yerC, Uncharacterized protein YerC in Bacillus subtilis

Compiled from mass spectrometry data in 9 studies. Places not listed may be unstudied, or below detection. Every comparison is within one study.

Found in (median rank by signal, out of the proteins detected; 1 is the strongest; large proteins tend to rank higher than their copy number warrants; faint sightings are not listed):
• spores and germinating cells — #380 of 1500 (1 study)
• cultured cells — #560 of 1700 (7 studies, 160 to 1000)
• pellicle biofilm — #750 of 2500 (1 study)

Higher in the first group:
• Bacillus subtilis PY79 cells with clean deletion of rsbRA-rsbS and all other stressosome components | 3% ethanol (60 min) vs untreated, in stressosome deletion strain | 1.9-fold (n=3)
• Bacillus subtilis PY79 cells with stop codons in rsbRA and rsbS and deletion of other stressosome components | 3% ethanol (60 min) vs untreated, in rsbRA/rsbS stop-codon strain | 1.7-fold (n=3)
• Bacillus subtilis 168 cells grown in LB | transition phase vs late exponential phase, wild type | 2.8-fold (n=4)
• pellicle biofilm of Bacillus subtilis NCIB 3610 | 20 h vs 8 h of biofilm growth | 1.8-fold (n=3)